Title: Negative-mode phospholipid species in human RKI1 glioblastoma stem cells

Untreated RKI1 cells, a patient-derived human glioblastoma stem cell line cultured in serum-free neural stem cell medium, were extracted for lipids. A targeted triple-quadrupole method measured phosphatidylethanolamine, phosphatidylserine and phosphatidylinositol species, with amounts referenced to cellular protein.

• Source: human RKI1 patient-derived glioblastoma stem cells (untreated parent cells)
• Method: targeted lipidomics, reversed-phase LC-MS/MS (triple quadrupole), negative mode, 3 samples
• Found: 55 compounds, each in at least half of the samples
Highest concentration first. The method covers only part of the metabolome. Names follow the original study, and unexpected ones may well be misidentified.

PE 18:1/18:1; PE 18:0/18:1; PS 36:1; PE 18:0/20:4; PI 18:0_20:3; PE 16:0/18:1; PS 40:4; PE 18:0/22:4; PS 40:5; PS 36:2; PS 38:4; PS 40:6; PE 18:1/18:2; PI 18:0_20:4; PS 34:1; PE 16:1_18:1; PE 16:0/22:5; PE 16:0/16:1; PE 18:0/18:0; PE 18:0/22:6; PE 18:0_20:1; PI 18:1_18:1; PE 16:0/20:4; PE 18:1/22:6.
PS 36:3; PE 18:0/16:0; PI 16:0_18:0; PI 18:1_20:4; PE 16:0/22:6; PS 34:2; PS 38:5; PI 16:0_18:1; PI 18:0_22:4; PI 16:1_18:1; PS 40:7; PI 18:1/18:2; PE 16:0_18:0; PI 18:0_22:5; PE 18:1/20:4; PS 38:6; PS 32:0; PI 18:0_18:0; PS 32:1; PS 38:1; PI 16:0_20:4; PS 36:4; PE 16:1_20:4; PI 18:0_18:1.
PE 16:1_22:6; PI 16:0_16:1; PE 18:0_20:0; PI 16:0_16:0; PI 18:0_16:0; PS 36:5; PS 42:10.

Phosphatidylethanolamines with monounsaturated chains lead the list, notably PE 18:1/18:1 and PE 18:0/18:1. PS 36:1 is the most abundant phosphatidylserine. Among phosphatidylinositols, stearoyl species carrying a 20-carbon polyunsaturated chain rank highest, as is typical of this class.